# Broad substrate specificity ATP-binding cassette transporter ABCG2 (Abcg2) in Rattus norvegicus

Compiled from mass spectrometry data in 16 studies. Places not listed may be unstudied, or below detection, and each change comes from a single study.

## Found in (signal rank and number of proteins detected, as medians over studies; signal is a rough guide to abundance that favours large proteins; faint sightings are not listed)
urine	#260 of 1900 (1 study)
blood	#250 of 1400 (1 study)
kidney	#780 of 4000 (6 studies, 460 to 1000)
kidney tubules	#1800 of 5900 (1 study)
glomerulus	#2600 of 6200 (1 study)
liver	#3200 of 4900 (2 studies, 1600 to 4800)
spinal cord	#3800 of 5500 (2 studies, 3300 to 4300)
frontal cortex	#4200 of 6700 (1 study)
primitive heart tube	#4700 of 7100 (1 study)

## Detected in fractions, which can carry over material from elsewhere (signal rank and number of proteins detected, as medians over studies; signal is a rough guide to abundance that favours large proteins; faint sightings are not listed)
urine, extracellular vesicles	#120 of 410 (1 study)

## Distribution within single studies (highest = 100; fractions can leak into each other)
kidney 100, liver 8, testis 4, spleen 3
kidney 100, lung 2, testis 1

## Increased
bile acid diet (1% w/w, 10 days) vs control diet [colonic epithelial cells isolated from male Wistar Munich rats]: 1.5-fold (n=5)
pregnancy (day 18 of gestation) vs non-pregnant [liver of adult female Wistar rats]: 2.7-fold (n=7)
3 h after oleic acid vs before treatment [lung tissue of rats]: 1.7-fold (n=3)

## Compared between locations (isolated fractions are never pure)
kidney vs liver [Rattus norvegicus]: 8.9-fold higher (n=3)
tubules vs glomeruli, after ex vivo perifusion [Rattus norvegicus]: 2.4-fold higher (n=3)
lung vs kidney [Rattus norvegicus]: 61-fold lower (n=4)
testis vs kidney [Rattus norvegicus]: 130-fold lower (n=4)